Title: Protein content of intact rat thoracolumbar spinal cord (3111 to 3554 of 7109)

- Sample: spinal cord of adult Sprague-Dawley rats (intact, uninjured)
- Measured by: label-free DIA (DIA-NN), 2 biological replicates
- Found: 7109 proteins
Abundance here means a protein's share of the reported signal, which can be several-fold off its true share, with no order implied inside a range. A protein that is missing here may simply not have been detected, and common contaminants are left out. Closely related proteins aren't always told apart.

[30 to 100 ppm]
Kynurenine/alpha-aminoadipate aminotransferase, mitochondrial (Aadat); Alpha-aminoadipic semialdehyde synthase, mitochondrial (Aass); ABC-type oligopeptide transporter ABCB9 (Abcb9); Active breakpoint cluster region-related protein (Abr); Acyl-CoA dehydrogenase family member 11 (Acad11); Acyl-CoA-binding domain-containing protein 5 (Acbd5); Angiotensin-converting enzyme (Ace); Actin related protein 1B (Actr1b); Adenosine deaminase (Ada); Double-stranded RNA-specific editase 1 (Adarb1); ArfGAP with FG repeats 2 (Agfg2); 1-acylglycerol-3-phosphate O-acyltransferase 5 (Agpat5); Cytosolic carboxypeptidase 1 (Agtpbp1); aldose reductase (Akr1b8); RAC-gamma serine/threonine-protein kinase (Akt3); Delta-1-pyrroline-5-carboxylate dehydrogenase, mitochondrial (Aldh4a1); GDP-Man:Man(3)GlcNAc(2)-PP-Dol alpha-1,2-mannosyltransferase (Alg11); Alpha-ketoglutarate-dependent dioxygenase alkB homolog 3 (Alkbh3).
Aly/REF export factor (Alyref); E3 ubiquitin-protein ligase AMFR (Amfr); Ankyrin repeat domain-containing protein 17 (Ankrd17); Ankyrin repeat domain 29 (Ankrd29); Anoctamin (Ano6); Acidic leucine-rich nuclear phosphoprotein 32 family member B (Anp32b); Annexin A8 (Anxa8); aldehyde oxidase (Aox1); AP-3 complex subunit beta (Ap3b1); Amyloid-beta A4 precursor protein-binding family A member 1 (Apba1); Acylamino-acid-releasing enzyme (Apeh); Arf-GAP with Rho-GAP domain, ANK repeat and PH domain-containing protein 1 (Arap1); ADP-ribosylation factor GTPase-activating protein 3 (Arfgap3); ADP-ribosylation factor interacting protein 1 (Arfip1); Arfaptin-2 (Arfip2); Rho GTPase-activating protein 27 (Arhgap27); Rho GTPase activating protein 6 (Arhgap6); ADP-ribosylation factor like GTPase 10 (Arl10).
ADP-ribosylation factor-like protein 6 (Arl6); Actin-related protein 2/3 complex subunit 5 (Arpc5); cAMP-regulated phosphoprotein 19 (Arpp19); ArfGAP with SH3 domain, ankyrin repeat and PH domain 2 (Asap2); Activating signal cointegrator 1 complex subunit 3 (Ascc3); Arginyl-tRNA--protein transferase 1 (Ate1); ATPase inhibitor, mitochondrial (Atp5if1); Hexosyltransferase (B3galt5); Beta-1,3-glucosyltransferase (B3glct); BAG family molecular chaperone regulator 3 (Bag3); BAR/IMD domain-containing adapter protein 2-like 1 (Baiap2l1); Breast cancer anti-estrogen resistance protein 1 (Bcar1); 2-oxoisovalerate dehydrogenase subunit alpha, mitochondrial (Bckdha); B-cell lymphoma/leukemia 10 (Bcl10); Dual E2 ubiquitin-conjugating enzyme/E3 ubiquitin-protein ligase BIRC6 (Birc6); Biogenesis of lysosome-related organelles complex 1 subunit 1 (Bloc1s1); Bridge-like lipid transfer protein family member 3A (Bltp3a); BRCA1-associated protein (Brap).
BTB/POZ domain-containing protein 17 (Btbd17); Similar to human chromosome 17 open reading frame 75 (C10h17orf75); Similar to human chromosome 11 open reading frame 54 (C8h11orf54); Calcium/calmodulin-dependent protein kinase type II subunit delta (Camk2d); Capping protein regulator and myosin 1 linker 1 (Carmil1); Caveolae-associated protein 1 (Cavin1); Core-binding factor subunit beta (Cbfb); Cell cycle and apoptosis regulator 2 (Ccar2); Coiled-coil domain-containing protein 141 (Ccdc141); PAT complex subunit CCDC47 (Ccdc47); CD44 antigen (Cd44); CDP-diacylglycerol--inositol 3-phosphatidyltransferase (Cdipt); cyclin-dependent kinase (Cdk18); Cyclin-dependent kinase inhibitor 1B (Cdkn1b); CDKN2A-interacting protein (Cdkn2aip); Ceramide transfer protein (Cert1); Craniofacial development protein 1 (Cfdp1); Complement factor H (Cfh).
Complement factor I (Cfi); Neural cell adhesion molecule L1-like protein (Chl1); Charged multivesicular body protein 4B (Chmp4b); Chloride channel protein 2 (Clcn2); Claudin-19 (Cldn19); Secretory carrier-associated membrane protein (Clk2); Calmin (Clmn); Carboxymethylenebutenolidase homolog (Cmbl); UMP-CMP kinase 2, mitochondrial (Cmpk2); Calponin-1 (Cnn1); Cytochrome c oxidase assembly factor 3 (Coa3); Collagen alpha-1(XIV) chain (Col14a1); Coatomer subunit beta' (Copb2); COP9 signalosome complex subunit 5 (Cops5); Coenzyme Q-binding protein COQ10 homolog B, mitochondrial (Coq10b); Ketimine reductase mu-crystallin (Crym); Quinone oxidoreductase (Cryz); Casein kinase I isoform delta (Csnk1d).
C-terminal-binding protein 2 (Ctbp2); RNA polymerase II subunit A C-terminal domain phosphatase (Ctdp1); Cystathionine gamma-lyase (Cth); NADPH oxidase 2 (Cybb); Cytoglobin (Cygb); CYFIP related Rac1 interactor A (Cyria); Protocadherin-16 (Dchs1); Aromatic-L-amino-acid decarboxylase (Ddc); Spliceosome RNA helicase Ddx39b (Ddx39b); IRF4-binding protein (Def6); Diacylglycerol kinase (Dgkb); Dihydroorotate dehydrogenase (quinone), mitochondrial (Dhodh); ATP-dependent RNA helicase A (Dhx9); Diaphanous-related formin 2 (Diaph2); Disks large-associated protein 4 (Dlgap4); ATP synthase subunit s, mitochondrial (Dmac2l); Dynein axonemal assembly factor 5 (Dnaaf5); DnaJ homolog subfamily C member 8 (Dnajc8).
DNA (cytosine-5)-methyltransferase 1 (Dnmt1); Double C2-like domain-containing protein alpha (Doc2a); Dedicator of cytokinesis 11 (Dock11); Developmentally-regulated GTP-binding protein 1 (Drg1); E3 ubiquitin-protein ligase (Dtx3l); tRNA-dihydrouridine(47) synthase [NAD(P)(+)]-like (Dus3l); endothelin-converting enzyme 1 (Ece2); Proteasome adapter and scaffold protein ECM29 (Ecpas); Receptor protein-tyrosine kinase (Egfr); Eukaryotic translation initiation factor 4C (Eif1ax); Eukaryotic translation initiation factor 1B (Eif1b); eIF-2-alpha kinase GCN2 (Eif2ak4); Eukaryotic translation initiation factor 3 subunit G (Eif3g); Eukaryotic translation initiation factor 4E type 2 (Eif4e2); ELAV-like protein (Elavl3); Elongator complex protein 3 (Elp3); ER membrane protein complex subunit 1 (Emc1); ER membrane protein complex subunit 2 (Emc2).
Endoplasmic reticulum membrane protein complex subunit 7 (Emc7); Bis(5'-adenosyl)-triphosphatase ENPP4 (Enpp4); Ig-like domain-containing protein (ENSRNOG00000062915); Small nuclear ribonucleoprotein G (ENSRNOG00000063333); Histone H2B (ENSRNOG00000064540); Protein 4.1 (Epb41); Erlin (Erlin1); Erlin-2 (Erlin2); ERO1-like protein alpha (Ero1a); Eva-1 homolog A, regulator of programmed cell death (Eva1a); Exonuclease 3'-5' domain-containing protein 2 (Exd2); Exosome complex component RRP43 (Exosc8); Family with sequence similarity 120 member A (Fam120a); Fibrinogen alpha chain (Fga); FHF complex subunit HOOK interacting protein 2A (Fhip2a); Peptidyl-prolyl cis-trans isomerase FKBP8 (Fkbp8); Glutamate decarboxylase 1 (Gad1); Large ribosomal subunit protein mL64 (Gadd45gip1).
Polypeptide N-acetylgalactosaminyltransferase (Galnt16); GTPase-activating protein and VPS9 domain-containing protein 1 (Gapvd1); Ganglioside-induced differentiation-associated-protein 2 (Gdap2); Glycerophosphodiester phosphodiesterase domain containing 2 (Gdpd2); Gamma-glutamylcyclotransferase (Ggct); Geranylgeranyl pyrophosphate synthase (Ggps1); Glutathione hydrolase 5 proenzyme (Ggt5); GRB10 interacting GYF protein 2 (Gigyf2); Alpha-galactosidase (Gla); Glomulin, FKBP associated protein (Glmn); Glycosylated lysosomal membrane protein (Glmp); Glycine receptor subunit alpha-1 (Glra1); Guanine nucleotide-binding protein subunit beta-4 (Gnb4); Guanine nucleotide-binding protein-like 1 (Gnl1); Glucosamine-6-phosphate isomerase (Gnpda2); Golgi SNAP receptor complex member 2 (Gosr2); Glycosylphosphatidylinositol anchor attachment 1 protein (Gpaa1); Beta-adrenergic receptor kinase 1 (Grk2).
GSK3B-interacting protein (Gskip); Histone H4 (H4c2); HBS1-like protein (Hbs1l); Host cell factor 1 (Hcfc1); Haloacid dehalogenase-like hydrolase domain-containing protein 3 (Hdhd3); Heme-binding protein 1 (Hebp1); Hydroxymethylglutaryl-CoA lyase, mitochondrial (Hmgcl); Heat shock protein family A (Hsp70) member 12B (Hspa12b); Heat shock 70 kDa protein 1-like (Hspa1l); Insulin-degrading enzyme (Ide); Intraflagellar transport protein 25 homolog (Ift25); Ig gamma-2B chain C region (Igh-1a); Immunoglobulin heavy constant epsilon (Ighm); Inositol polyphosphate-5-phosphatase A (Inpp5a); IQ motif and SEC7 domain-containing protein 3 (Iqsec3); Immunity-related GTPase family M protein (Irgm); Integrin alpha-7 (Itga7); Integrin beta (Itgb5).
Inositol 1,4,5-trisphosphate receptor (Itpr2); Intersectin-1 (Itsn1); Influenza virus NS1A binding protein (Ivns1abp); Potassium voltage-gated channel subfamily C member 3 (Kcnc3); Kinesin family member 13B (Kif13b); plus-end-directed kinesin ATPase (Kif1b); Kinesin-like protein (Kif3a); Kininogen 1 (Kng1); Endoribonuclease LACTB2 (Lactb2); La-related protein 7 (Larp7); LIM and calponin homology domains 1 (Limch1); Protein lin-7 homolog A (Lin7a); non-specific serine/threonine protein kinase (Lmtk3); Lysophosphatidic acid receptor 1 (Lpar1); Lysophosphatidylcholine acyltransferase 1 (Lpcat1); Lysophosphatidylcholine acyltransferase 2 (Lpcat2); Lipopolysaccharide-responsive and beige-like anchor protein (Lrba); Leucine-rich alpha-2-glycoprotein 1 (Lrg1).
Lumican (Lum); Leucine zipper protein 1 (Luzp1); Protein LZIC (Lzic); m-AAA protease-interacting protein 1, mitochondrial (Maip1); Alpha-mannosidase 2 (Man2a1); Mitogen-activated protein kinase kinase kinase 20 (Map3k20); Mitogen-activated protein kinase 14 (Mapk14); MARCKS-related protein (Marcksl1); non-specific serine/threonine protein kinase (Mark4); Matrilin-4 (Matn4); Protein max (Max); Methyl-CpG binding domain protein 2 (Mbd2); Methylmalonyl-CoA epimerase, mitochondrial (Mcee); MTOR-associated protein MEAK7 (Meak7); Protein MEMO1 (Memo1); Tyrosine-protein kinase Mer (Mertk); LRP chaperone MESD (Mesd); Methionine aminopeptidase (Metap1d).
Histidine protein methyltransferase 1 homolog (Mettl18); Calcium uptake protein 1, mitochondrial (Micu1); Calcium uptake protein 3, mitochondrial (Micu3); Mannose-6-phosphate isomerase (Mpi); Large ribosomal subunit protein uL1m (Mrpl1); Large ribosomal subunit protein uL13m (Mrpl13); Large ribosomal subunit protein uL16m (Mrpl16); Large ribosomal subunit protein bL27m (Mrpl27); Large ribosomal subunit protein mL43 (Mrpl43); Mitochondrial ribosomal protein S35 (Mrps35); Ribosome assembly factor mrt4 (Mrto4); Myotubularin-related protein 12 (Mtmr12); MYG1 exonuclease (Myg1); Myosin-9 (Myh9); Myocilin (Myoc); Myoferlin (Myof); N-terminal amino-acid N(alpha)-acetyltransferase NatA (Naa10); NAC alpha domain containing (Nacad).
NEDD8-activating enzyme E1 regulatory subunit (Nae1); Alpha-N-acetylgalactosaminidase (Naga); Neurocan core protein (Ncan); Cytoplasmic protein (Nck1); NADH dehydrogenase [ubiquinone] 1 alpha subcomplex subunit 11 (Ndufa11); Ribosome quality control complex subunit NEMF (Nemf); Nuclear factor 1 (Nfic); Nuclear factor 1 (Nfix); Peptide-N(4)-(N-acetyl-beta-glucosaminyl)asparagine amidase (Ngly1); Na(+)/H(+) exchange regulatory cofactor NHE-RF (Nherf2); Nidogen 1 (Nid1); Neurolysin, mitochondrial (Nln); Nucleoside diphosphate kinase homolog 7 (Nme7); Nodal modulator 1 (Nomo1); NPC intracellular cholesterol transporter 2 (Npc2); Neural proliferation, differentiation and control, 1 (Npdc1); Neuronal pentraxin receptor (Nptxr); Nardilysin (Nrdc).
5'-nucleotidase domain containing 3 (Nt5dc3); 5',3'-nucleotidase, mitochondrial (Nt5m); Oxidized purine nucleoside triphosphate hydrolase (Nudt1); Bis(5'-nucleosyl)-tetraphosphatase [asymmetrical] (Nudt2); Oxysterol-binding protein-related protein 1 (Osbpl1a); P2X purinoceptor 7 (P2rx7); Transmembrane prolyl 4-hydroxylase (P4htm); Polyamine oxidase (Paox); Presenilin-associated rhomboid-like protein, mitochondrial (Parl); Poly [ADP-ribose] polymerase (Parp14); Phosphatidylcholine transfer protein (Pctp); Ethanolamine-phosphate cytidylyltransferase (Pcyt2); Programmed cell death protein 10 (Pdcd10); cGMP-dependent 3',5'-cyclic phosphodiesterase (Pde2a); Retinal rod rhodopsin-sensitive cGMP 3',5'-cyclic phosphodiesterase subunit delta (Pde6d); PDZ and LIM domain protein 5 (Pdlim5); Peroxisomal targeting signal 1 receptor (Pex5); Prefoldin subunit 5 (Pfdn5).
PiggyBac transposable element derived 5 (Pgbd5); 6-phosphogluconolactonase (Pgls); Phosphoglucomutase 2 (Pgm2); Phosphatase and actin regulator 4 (Phactr4); Phosphorylase b kinase gamma catalytic chain, skeletal muscle/heart isoform (Phkg1); GPI alpha-1,4-mannosyltransferase I, stabilizing subunit (Pigx); Phosphatidylinositol 4,5-bisphosphate 3-kinase catalytic subunit beta isoform (Pik3cb); Phosphatidylinositol 3-kinase regulatory subunit alpha (Pik3r1); Phosphatidylinositol 4-phosphate 5-kinase type-1 alpha (Pip5k1a); Phosphatidylserine decarboxylase proenzyme, mitochondrial (Pisd); Presequence protease, mitochondrial (Pitrm1); Plakophilin-1 (Pkp1); 85/88 kDa calcium-independent phospholipase A2 (Pla2g6); Phospholipase C, delta 1 (Plcd1); Pleckstrin homology domain containing O2 (Plekho2); Plexin-A1 (Plxna1); Amidophosphoribosyltransferase (Ppat); Peptidyl-prolyl cis-trans isomerase F, mitochondrial (Ppif).
Protein phosphatase 1 regulatory subunit 1A (Ppp1r1a); Protein phosphatase inhibitor 2 (Ppp1r2); Serine/threonine-protein phosphatase 6 catalytic subunit (Ppp6c); Protein phosphatase (Pptc7); PRA1 family protein (Praf2); Prolargin (Prelp); Prolyl endopeptidase (Prep); Protein kinase C beta type (Prkcb); Proline dehydrogenase (Prodh); Pre-mRNA-processing-splicing factor 8 (Prpf8); Phosphoribosyl pyrophosphate synthase-associated protein 1 (Prpsap1); Proline-rich transmembrane protein 3 (Prrt3); PC4 and SFRS1-interacting protein (Psip1); Polypyrimidine tract-binding protein 3 (Ptbp3); Inactive tyrosine-protein kinase 7 (Ptk7); Receptor-type tyrosine-protein phosphatase gamma (Ptprg); Glutamyl-tRNA(Gln) amidotransferase subunit A, mitochondrial (Qrsl1); Rab11 family-interacting protein 5 (Rab11fip5).
small monomeric GTPase (Rab9b); Ran-binding protein 3 (Ranbp3); RAS protein activator like 1 (Rasal1); RAS protein-specific guanine nucleotide-releasing factor 2 (Rasgrf2); Protein RCC2 (Rcc2); Reticulocalbin-1 (Rcn1); Reticulocalbin-2 (Rcn2); Receptor expression-enhancing protein (Reep1); N-acylglucosamine 2-epimerase (Renbp); Regulator of G-protein signaling 10 (Rgs10); Regulator of G-protein signaling 6 (Rgs6); RPTOR independent companion of MTOR, complex 2 (Rictor); Regulating synaptic membrane exocytosis 2 (Rims2); Regulator of MON1-CCZ1 (Rmc1); Ribonuclease 4 (Rnase4); Replication protein A 14 kDa subunit (Rpa3); Ribulose-phosphate 3-epimerase (Rpe); Large ribosomal subunit protein eL30 (Rpl30).
Large ribosomal subunit protein uL10 (Rplp0); Dolichyl-diphosphooligosaccharide--protein glycosyltransferase subunit 2 (Rpn2); Ras-related GTP-binding protein (Rragc); Ribonucleoside-diphosphate reductase (Rrm1); SUMO-activating enzyme subunit 1 (Sae1); Sterile alpha motif domain-containing protein 14 (Samd14); SET binding factor 2 (Sbf2); Suppressor of cancer cell invasion (Scai); Sodium channel regulatory subunit beta-2 (Scn2b); Secernin-2 (Scrn2); SCY1-like protein 2 (Scyl2); Stromal cell derived factor 2 (Sdf2); Succinate dehydrogenase cytochrome b560 subunit, mitochondrial (Sdhc); Signal peptidase complex catalytic subunit SEC11C (Sec11c); Protein transport protein Sec61 subunit alpha isoform 1 (Sec61a1); Protein transport protein Sec61 subunit beta (Sec61b); SECIS binding protein 2-like (Secisbp2l); Methanethiol oxidase (Selenbp1).
Selenoprotein M (Selenom); Selenoprotein O (Selenoo); Selenoprotein S (Selenos); Semaphorin-4A (Sema4a); Semaphorin-6D (Sema6d); Glia-derived nexin (Serpine2); Plasma protease C1 inhibitor (Serping1); Serpin H1 (Serpinh1); SAGA-associated factor 29 (Sgf29); SH3 domain-binding protein 1 (Sh3bp1); Src kinase-associated phosphoprotein 2 (Skap2); SLAIN motif family, member 2 (Slain2); Solute carrier family 12, member 6 (Slc12a6); Vesicular glutamate transporter 1 (Slc17a7); Amino acid transporter (Slc1a5); Solute carrier family 22 member 23 (Slc22a23); Mitochondrial glutamate carrier 1 (Slc25a22); Proton-coupled zinc antiporter SLC30A1 (Slc30a1).
Transporter (Slc6a2); High affinity cationic amino acid transporter 1 (Slc7a1); Sodium/hydrogen exchanger 1 (Slc9a1); SRA stem-loop-interacting RNA-binding protein, mitochondrial (Slirp); SMCR8-C9orf72 complex subunit (Smcr8); Serine/threonine-protein kinase SMG1 (Smg1); Beta-1-syntrophin (Sntb1); NHP2-like protein 1 (Snu13); Sortilin-related receptor (Sorl1); Sperm acrosome developmental regulator (Spacdr); Spartin (Spart); Spermatogenesis-associated protein 2 (Spata2); Maspardin (Spg21); Sprouty-related, EVH1 domain containing 1 (Spred1); Serine palmitoyltransferase 2 (Sptlc2); Proto-oncogene tyrosine-protein kinase Src (Src); Spermidine synthase (Srm); Serine/arginine-rich splicing factor 7 (Srsf7).
Sulfiredoxin-1 (Srxn1); CMP-N-acetylneuraminate-beta-galactosamide-alpha-2,3-sialyltransferase 4 (St3gal4); Signal transducing adaptor molecule (Stam); Signal transducing adapter molecule 2 (Stam2); START domain-containing protein 10 (Stard10); Signal transducer and activator of transcription 3 (Stat3); Syntaxin-17 (Stx17); Syntaxin-5 (Stx5); TGF-beta-activated kinase 1 and MAP3K7-binding protein 1 (Tab1); Protachykinin-1 (Tac1); TBC1 domain family member 12 (Tbc1d12); TBC1 domain family member 5 (Tbc1d5); TBC1 domain family member 9B (Tbc1d9b); TBC domain-containing protein kinase-like protein (Tbck); Teneurin-4 (Tenm4); Protein-glutamine gamma-glutamyltransferase 2 (Tgm2); Thiamine-triphosphatase (Thtpa); Triokinase/FMN cyclase (Tkfc).
Delta(14)-sterol reductase TM7SF2 (Tm7sf2); TMEM9 domain family, member B (Tmem9b); Tropomodulin 3 (Tmod3); protein disulfide-isomerase (Tmx3); Transportin-3 (Tnpo3); Translocase of outer mitochondrial membrane 40 (Tomm40); Torsin-1A-interacting protein 2 (Tor1aip2); Trophoblast glycoprotein (Tpbg); Triosephosphate isomerase (Tpi1l1); Trafficking protein particle complex subunit 11 (Trappc11); exodeoxyribonuclease III (Trex1); Transcription intermediary factor 1-beta (Trim28); TSC22 domain family protein 1 (Tsc22d1); Tetraspanin-2 (Tspan2); Tetraspanin (Tspan8); Pre-rRNA-processing protein TSR2 homolog (Tsr2); non-specific serine/threonine protein kinase (Ttbk2); Tetratricopeptide repeat protein 19, mitochondrial (Ttc19).
Thioredoxin reductase 2, mitochondrial (Txnrd2); tRNA wybutosine-synthesizing protein 5 (Tyw5); Ubiquitin-associated domain-containing protein 1 (Ubac1); E3 ubiquitin-protein ligase (Ubr3); UBX domain-containing protein 4 (Ubxn4); UBX domain-containing protein 7 (Ubxn7); Uridine-cytidine kinase (Uck1); UDP-glucuronosyltransferase 1A6 (Ugt1a6); Ubiquinol-cytochrome c reductase complex assembly factor 1 (Uqcc1); Uroporphyrinogen-III synthase (Uros); Vesicle transport protein USE1 (Use1); Ubiquitin carboxyl-terminal hydrolase 10 (Usp10); Ubiquitin carboxyl-terminal hydrolase 19 (Usp19); Ubiquitin carboxyl-terminal hydrolase 32 (Usp32); Ubiquitin carboxyl-terminal hydrolase 47 (Usp47); ubiquitinyl hydrolase 1 (Usp54); Neurosecretory protein VGF (Vgf); Very low-density lipoprotein receptor (Vldlr).
Vacuolar protein sorting-associated protein 29 (Vps29); Vacuolar protein sorting-associated protein 8 homolog (Vps8); von Willebrand factor (Vwf); WD repeat-containing protein 11 (Wdr11); WD repeat-containing protein 20 (Wdr20); WD repeat-containing protein 26 (Wdr26); X-ray repair cross-complementing protein 5 (Xrcc5); 5'-deoxyribose-5-phosphate lyase Ku70 (Xrcc6); Tyrosine--tRNA ligase, mitochondrial (Yars2); Synaptobrevin homolog YKT6 (Ykt6); Zinc finger FYVE domain-containing protein 1 (Zfyve1); Zinc finger ZZ-type and EF-hand domain containing 1 (Zzef1).